gyrA – DNA gyrase subunit A in Flavobacterium johnsoniae

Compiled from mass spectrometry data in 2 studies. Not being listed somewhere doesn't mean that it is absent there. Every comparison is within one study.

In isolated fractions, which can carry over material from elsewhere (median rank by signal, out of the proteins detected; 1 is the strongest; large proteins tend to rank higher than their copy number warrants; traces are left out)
- cultured cells, soluble fraction | no. 37 of 2400 (1 study)
- cultured cells, membranes | no. 140 of 1800 (1 study)
- cultured cells, culture medium | no. 140 of 1200 (1 study)
- cultured cells, outer membrane | no. 380 of 1800 (1 study)